## Escherichia coli murG, UDP-N-acetylglucosamine--N-acetylmuramyl-(pentapeptide) pyrophosphoryl-undecaprenol N-acetylglucosamine transferase

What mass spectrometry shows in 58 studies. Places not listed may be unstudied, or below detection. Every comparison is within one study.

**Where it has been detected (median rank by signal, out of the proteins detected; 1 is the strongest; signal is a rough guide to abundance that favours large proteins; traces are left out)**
cultured cells (Escherichia coli with Piromyces finnis) [#680 of 1600 (1 study)]
cultured cells [#840 of 1900 (47 studies, middle half 720 to 1000)]
cultured cells (Escherichia coli with Escherichia virus T7) [#1000 of 2700 (1 study)]
cultured cells (Escherichia coli with Escherichia phage hildybeyeler) [#1100 of 2400 (1 study)]
biofilm [#1200 of 2100 (2 studies, 1200 to 1300)]

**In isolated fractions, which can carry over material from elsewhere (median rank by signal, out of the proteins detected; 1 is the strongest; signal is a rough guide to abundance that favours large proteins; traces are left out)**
cultured cells, membrane vesicles, gradient fraction 4 [#220 of 2000 (1 study)]
cultured cells, membrane vesicles, gradient fraction 3 [#220 of 1600 (1 study)]
cultured cells, membrane vesicles, gradient fraction 5 [#260 of 2000 (1 study)]
cultured cells, membrane vesicles, gradient fraction 2 [#170 of 760 (1 study)]
cultured cells, Tris/Triton X-100-soluble fraction [#190 of 820 (1 study)]
cultured cells, membrane vesicles, gradient fraction 6 [#320 of 2000 (1 study)]
cultured cells, membranes [#300 of 1600 (2 studies, 220 to 380)]
cultured cells, membrane vesicles, gradient fraction 7 [#430 of 2000 (1 study)]
cultured cells, membrane vesicles, gradient fraction 11 [#460 of 1900 (1 study)]
cultured cells, insoluble fraction [#490 of 2100 (1 study)]
cultured cells, membrane vesicles, gradient fraction 8 [#560 of 2000 (1 study)]

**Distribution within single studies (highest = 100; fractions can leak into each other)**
fractions of cultured cells: membrane vesicles, gradient fraction 4 100, membrane vesicles, gradient fraction 3 87, membrane vesicles, gradient fraction 5 80, membrane vesicles, gradient fraction 2 60, down to membrane vesicles 29
fractions of cultured cells: Tris/Triton X-100-soluble fraction 100, Tris/SDS-soluble fraction 22

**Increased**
periplasmic hGH production (DsbA signal peptide) vs empty vector [Escherichia coli W3110 Δrha cells carrying a rhamnose-inducible expression vector, grown in LB]: 1.6-fold (n=3)
90 min outgrowth vs stationary phase (0 min) [Escherichia coli K-12 cells growing in LB]: 6.7-fold (n=2)
sdsR deletion vs wild type [Escherichia coli K-12 MG1655 cells grown in Gutnick minimal medium and nitrogen-starved for 24 h]: 1.4-fold (n=3)
nitroxoline-resistant mutant M10 vs wild type [Escherichia coli ATCC 25922 grown to early stationary phase in Mueller-Hinton broth]: 1.5-fold (n=4)
glucose plus casamino acids vs glucose only, strain LY177 [Escherichia coli cells grown in M9 minimal medium]: quantified only in LY177 CAA (n=3)
Resc4 expression vs natural metC expression [soluble fraction of E. coli delta metC cells grown in minimal medium to stationary phase]: 1.7-fold (n=3)
EPEC-2 infection (2 h) vs uninfected [human SNU-C5 colorectal cancer cells]: 5-fold (n=2)
EPEC-1 TirAA infection (2 h) vs uninfected [human SNU-C5 colorectal cancer cells]: 6.3-fold (n=2)

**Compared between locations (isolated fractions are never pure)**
Tris/Triton X-100-soluble fraction vs Tris-soluble fraction [Escherichia coli K-12 MG1655 cells grown in LB to early stationary phase]: quantified only in Triton-soluble (n=3)
Tris/SDS-soluble fraction vs Tris-soluble fraction [Escherichia coli K-12 MG1655 cells grown in LB to early stationary phase]: quantified only in SDS-soluble (n=3)